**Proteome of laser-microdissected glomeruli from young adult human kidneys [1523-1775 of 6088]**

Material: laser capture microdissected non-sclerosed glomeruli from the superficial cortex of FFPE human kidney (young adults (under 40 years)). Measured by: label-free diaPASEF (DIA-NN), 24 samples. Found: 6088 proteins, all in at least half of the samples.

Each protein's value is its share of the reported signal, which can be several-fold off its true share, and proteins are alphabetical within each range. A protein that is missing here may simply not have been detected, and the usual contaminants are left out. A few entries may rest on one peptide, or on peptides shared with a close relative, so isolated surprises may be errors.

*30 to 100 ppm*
AAMDC, Mth938 domain-containing protein
ABCE1, ATP-binding cassette sub-family E member 1
ACAT2, Acetyl-CoA acetyltransferase, cytosolic
ACOT9, Acyl-coenzyme A thioesterase 9, mitochondrial
ACOX1, Peroxisomal acyl-coenzyme A oxidase 1
ADAM10, Disintegrin and metalloproteinase domain-containing protein 10
ADIPOQ, Adiponectin
ADPRS, ADP-ribosylhydrolase ARH3
AGFG1, Arf-GAP domain and FG repeat-containing protein 1
ALS2CL, ALS2 C-terminal-like protein
AOC1, Diamine oxidase [copper-containing]
AP1S2, AP-1 complex subunit sigma-2
AP2A2, AP-2 complex subunit alpha-2
APOL1, Apolipoprotein L1
ARHGEF17, Rho guanine nucleotide exchange factor 17
ARRB1, Beta-arrestin-1
ASMTL, Probable bifunctional dTTP/UTP pyrophosphatase/methyltransferase protein
ATP1B3, Sodium/potassium-transporting ATPase subunit beta-3
ATP2B4, Plasma membrane calcium-transporting ATPase 4
ATP6V1C1, V-type proton ATPase subunit C 1
ATP6V1D, V-type proton ATPase subunit D
BAG6, Large proline-rich protein BAG6
BCL2L13, Bcl-2-like protein 13
BPHL, Serine hydrolase BPHL
BROX, BRO1 domain-containing protein BROX
C1orf198, Uncharacterized protein C1orf198
C1QBP, Complement component 1 Q subcomponent-binding protein, mitochondrial
CA3, Carbonic anhydrase 3
CARS1, Cysteine--tRNA ligase, cytoplasmic
CASK, Peripheral plasma membrane protein CASK
CASKIN2, Caskin-2
CBX3, Chromobox protein homolog 3
CCS, Copper chaperone for superoxide dismutase
CD74, HLA class II histocompatibility antigen gamma chain
CD93, Complement component C1q receptor
CES2, Cocaine esterase
CFHR1, Complement factor H-related protein 1
CHMP1B, Charged multivesicular body protein 1b
CHP1, Calcineurin B homologous protein 1
CLPTM1, Putative lipid scramblase CLPTM1
CMC1, COX assembly mitochondrial protein homolog
COL15A1, Collagen alpha-1(XV) chain
COL4A6, Collagen alpha-6(IV) chain
COMT, Catechol O-methyltransferase
COPS2, COP9 signalosome complex subunit 2
COPS4, COP9 signalosome complex subunit 4
COX6B1, Cytochrome c oxidase subunit 6B1
CRYM, Ketimine reductase mu-crystallin
CSNK2B, Casein kinase II subunit beta
CSPG4, Chondroitin sulfate proteoglycan 4
CST3, Cystatin-C
CZIB, CXXC motif containing zinc binding protein
DAZAP1, DAZ-associated protein 1
DBT, Lipoamide acyltransferase component of branched-chain alpha-keto acid dehydrogenase complex, mitochondrial
DDRGK1, DDRGK domain-containing protein 1
DENR, Density-regulated protein
DGLUCY, D-glutamate cyclase, mitochondrial
DIABLO, Diablo IAP-binding mitochondrial protein
DMTN, Dematin
DPT, Dermatopontin
DR1, Protein Dr1
ECHDC2, Enoyl-CoA hydratase domain-containing protein 2, mitochondrial
EDF1, Endothelial differentiation-related factor 1
EFEMP1, EGF-containing fibulin-like extracellular matrix protein 1
EHD2, EH domain-containing protein 2
EIF3G, Eukaryotic translation initiation factor 3 subunit G
EIF3J, Eukaryotic translation initiation factor 3 subunit J
EIF3L, Eukaryotic translation initiation factor 3 subunit L
EIF4G2, Eukaryotic translation initiation factor 4 gamma 2
ELMO2, Engulfment and cell motility protein 2
ELOC, Elongin-C
ENOPH1, Enolase-phosphatase E1
EPB41, Protein 4.1
EPB42, Protein 4.2
ERP29, Endoplasmic reticulum resident protein 29
EXOC4, Exocyst complex component 4
F11R, Junctional adhesion molecule A
FAM151A, Protein FAM151A
FAM162A, Protein FAM162A
FAM98B, Protein FAM98B
FARSA, Phenylalanine--tRNA ligase alpha subunit
FBLN5, Fibulin-5
FDX1, Adrenodoxin, mitochondrial
FKBP9, Peptidyl-prolyl cis-trans isomerase FKBP9
FLII, Protein flightless-1 homolog
FLNC, Filamin-C
FMO1, Flavin-containing monooxygenase 1
FUNDC2, FUN14 domain-containing protein 2
GALE, UDP-glucose 4-epimerase
GARS1, Glycine--tRNA ligase
GATD1, Glutamine amidotransferase-like class 1 domain-containing protein 1
GCN1, Stalled ribosome sensor GCN1
GIMAP1, GTPase IMAP family member 1
GJA5, Gap junction alpha-5 protein
GLG1, Golgi apparatus protein 1
GNG7, Guanine nucleotide-binding protein G(I)/G(S)/G(O) subunit gamma-7
GNS, N-acetylglucosamine-6-sulfatase
GOLIM4, Golgi integral membrane protein 4
GPRIN3, G protein-regulated inducer of neurite outgrowth 3
GPS1, COP9 signalosome complex subunit 1
GSPT1, Eukaryotic peptide chain release factor GTP-binding subunit ERF3A
GSTM2, Glutathione S-transferase Mu 2
HACD3, Very-long-chain (3R)-3-hydroxyacyl-CoA dehydratase 3
HDAC6, Protein deacetylase HDAC6
HDGFL3, Hepatoma-derived growth factor-related protein 3
HDHD3, Haloacid dehalogenase-like hydrolase domain-containing protein 3
HGS, Hepatocyte growth factor-regulated tyrosine kinase substrate
HINT2, Adenosine 5'-monophosphoramidase HINT2
HIP1, Huntingtin-interacting protein 1
HLA-DPB1, HLA class II histocompatibility antigen, DP beta 1 chain
HNRNPA0, Heterogeneous nuclear ribonucleoprotein A0
HNRNPUL1, Heterogeneous nuclear ribonucleoprotein U-like protein 1
HOPX, Homeodomain-only protein
HPRT1, Hypoxanthine-guanine phosphoribosyltransferase
HS1BP3, HCLS1-binding protein 3
HSPBP1, Hsp70-binding protein 1
IFITM3, Interferon-induced transmembrane protein 3
IGFALS, Insulin-like growth factor-binding protein complex acid labile subunit
IGFBP7, Insulin-like growth factor-binding protein 7
IGHV3-49, Immunoglobulin heavy variable 3-49
IGKV3D-15, Immunoglobulin kappa variable 3D-15
IGLV3-19, Immunoglobulin lambda variable 3-19
IGLV3-9, Immunoglobulin lambda variable 3-9
IMPA2, Inositol monophosphatase 2
ISOC1, Isochorismatase domain-containing protein 1
ITGA2, Integrin alpha-2
ITGA5, Integrin alpha-5
ITGB5, Integrin beta-5
KIAA1217, Sickle tail protein homolog
KLC1, Kinesin light chain 1
LARS1, Leucine--tRNA ligase, cytoplasmic
LBP, Lipopolysaccharide-binding protein
LGALS8, Galectin-8
LRP1, Prolow-density lipoprotein receptor-related protein 1
LSM6, U6 snRNA-associated Sm-like protein LSm6
LSM7, U6 snRNA-associated Sm-like protein LSm7
LYPLA2, Acyl-protein thioesterase 2
LYPLAL1, Lysophospholipase-like protein 1
MACROD1, ADP-ribose glycohydrolase MACROD1
MAGT1, Dolichyl-diphosphooligosaccharide--protein glycosyltransferase subunit MAGT1
MAP1S, Microtubule-associated protein 1S
MAPK1IP1L, MAPK-interacting and spindle-stabilizing protein-like
MCAM, Cell surface glycoprotein MUC18
MDP1, Magnesium-dependent phosphatase 1
MFAP2, Microfibrillar-associated protein 2
MFGE8, Lactadherin
MLEC, Malectin
MMP9, Matrix metalloproteinase-9
MMRN2, Multimerin-2
MNDA, Myeloid cell nuclear differentiation antigen
MRGPRF, Mas-related G-protein coupled receptor member F
MSRA, Mitochondrial peptide methionine sulfoxide reductase
MYG1, MYG1 exonuclease
NAA15, N-alpha-acetyltransferase 15, NatA auxiliary subunit
NACA, Nascent polypeptide-associated complex subunit alpha, muscle-specific form
NAXD, ATP-dependent (S)-NAD(P)H-hydrate dehydratase
NAXE, NAD(P)H-hydrate epimerase
NCLN, BOS complex subunit NCLN
NDUFB3, NADH dehydrogenase [ubiquinone] 1 beta subcomplex subunit 3
NECAP2, Adaptin ear-binding coat-associated protein 2
NEK7, Serine/threonine-protein kinase Nek7
NME3, Nucleoside diphosphate kinase 3
NMT1, Glycylpeptide N-tetradecanoyltransferase 1
NRM, Nurim
NUDT5, ADP-sugar pyrophosphatase
OAT, Ornithine aminotransferase, mitochondrial
PACS1, Phosphofurin acidic cluster sorting protein 1
PACSIN2, Protein kinase C and casein kinase substrate in neurons protein 2
PALM, Paralemmin-1
PDCD4, Programmed cell death protein 4
PDXP, Chronophin
PFDN1, Prefoldin subunit 1
PFDN6, Prefoldin subunit 6
PIP4K2C, Phosphatidylinositol 5-phosphate 4-kinase type-2 gamma
PIR, Pirin
PITPNB, Phosphatidylinositol transfer protein beta isoform
PPA2, Inorganic pyrophosphatase 2, mitochondrial
PPBP, Platelet basic protein
PPFIBP1, Liprin-beta-1
PPP1R12C, Protein phosphatase 1 regulatory subunit 12C
PPP3CA, Protein phosphatase 3 catalytic subunit alpha
PREP, Prolyl endopeptidase
PSMB7, Proteasome subunit beta type-7
PSMC6, 26S proteasome regulatory subunit 10B
PSMD14, 26S proteasome non-ATPase regulatory subunit 14
PSMD7, 26S proteasome non-ATPase regulatory subunit 7
PTER, N-acetyltaurine hydrolase
PTPN11, Tyrosine-protein phosphatase non-receptor type 11
RAB1B, Ras-related protein Rab-1B
RAC2, Ras-related C3 botulinum toxin substrate 2
RANGAP1, Ran GTPase-activating protein 1
RAP2B, Ras-related protein Rap-2b
RAPH1, Ras-associated and pleckstrin homology domains-containing protein 1
RBM4, RNA-binding protein 4
RBPMS, RNA-binding protein with multiple splicing
REXO2, Oligoribonuclease, mitochondrial
RPL32, Large ribosomal subunit protein eL32
SACM1L, Phosphatidylinositol-3-phosphatase SAC1
SAMHD1, Deoxynucleoside triphosphate triphosphohydrolase SAMHD1
SART3, Spliceosome associated factor 3, U4/U6 recycling protein
SCAMP2, Secretory carrier-associated membrane protein 2
SCP2, Sterol carrier protein 2
SEC61B, Protein transport protein Sec61 subunit beta
SEPTIN5, Septin-5
SERPINA5, Plasma serine protease inhibitor
SF3B3, Splicing factor 3B subunit 3
SFXN2, Sideroflexin-2
SH3GLB2, Endophilin-B2
SHANK3, SH3 and multiple ankyrin repeat domains protein 3
SIRPA, Tyrosine-protein phosphatase non-receptor type substrate 1
SLC25A12, Electrogenic aspartate/glutamate antiporter SLC25A12, mitochondrial
SLC35A4, SLC35A4 upstream open reading frame protein
SLC4A4, Electrogenic sodium bicarbonate cotransporter 1
SLCO2A1, Solute carrier organic anion transporter family member 2A1
SLIRP, SRA stem-loop-interacting RNA-binding protein, mitochondrial
SMCO3, Single-pass membrane and coiled-coil domain-containing protein 3
SNX6, Sorting nexin-6
SPP2, Secreted phosphoprotein 24
SSR1, Translocon-associated protein subunit alpha
SSR4, Translocon-associated protein subunit delta
STAT3, Signal transducer and activator of transcription 3
STK24, Serine/threonine-protein kinase 24
STRAP, Serine-threonine kinase receptor-associated protein
STX4, Syntaxin-4
SUMO1, Small ubiquitin-related modifier 1
SUN1, SUN domain-containing protein 1
SWAP70, Switch-associated protein 70
SYNE1, Nesprin-1
SYNGR2, Synaptogyrin-2
SYNPO2, Synaptopodin-2
TAX1BP3, Tax1-binding protein 3
TFAM, Transcription factor A, mitochondrial
TIAL1, Nucleolysin TIAR
TMED9, Transmembrane emp24 domain-containing protein 9
TMEM205, Transmembrane protein 205
TMOD1, Tropomodulin-1
TMX3, Protein disulfide-isomerase TMX3
TOMM22, Mitochondrial import receptor subunit TOM22 homolog
TP53I3, Quinone oxidoreductase PIG3
TWF2, Twinfilin-2
UBE2K, Ubiquitin-conjugating enzyme E2 K
UFL1, E3 UFM1-protein ligase 1
UGGT1, UDP-glucose:glycoprotein glucosyltransferase 1
UNC45A, Protein unc-45 homolog A
USP7, Ubiquitin carboxyl-terminal hydrolase 7
VAMP3, Vesicle-associated membrane protein 3
VWF, von Willebrand factor
WASH3P, Putative WAS protein family homolog 3
WDR13, WD repeat-containing protein 13
WFS1, Wolframin
WIPF3, WAS/WASL-interacting protein family member 3
XPNPEP1, Xaa-Pro aminopeptidase 1
YBX3, Y-box-binding protein 3